**hupA, histone like DNA-binding protein HU-alpha (NS2) (HU-2) in Salmonella enterica**

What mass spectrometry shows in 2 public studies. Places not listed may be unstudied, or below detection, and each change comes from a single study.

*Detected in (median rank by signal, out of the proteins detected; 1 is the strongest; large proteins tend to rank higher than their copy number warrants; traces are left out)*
* cultured cells; no. 72 of 1600 (2 studies, 37 to 110)

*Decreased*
* Salmonella enterica serovar Typhimurium SL1344 cultures grown in LB 0.3 M NaCl for 4 h | 1 mM indole vs mock | 1.5× (n=4)
* Salmonella enterica serovar Typhimurium SL1344 cultures grown in LB 0.3 M NaCl for 4 h | 0.25 mM 6-methylindole vs mock | 1.3× (n=4)
* Salmonella enterica serovar Typhimurium SL1344 cultures grown in LB 0.3 M NaCl for 4 h | 1 mM 6-methylindole vs mock | 1.3× (n=4)
* Salmonella enterica serovar Typhimurium SL1344 cultures grown in LB 0.3 M NaCl for 4 h | 0.25 mM 7-methylindole vs mock | 1.4× (n=4)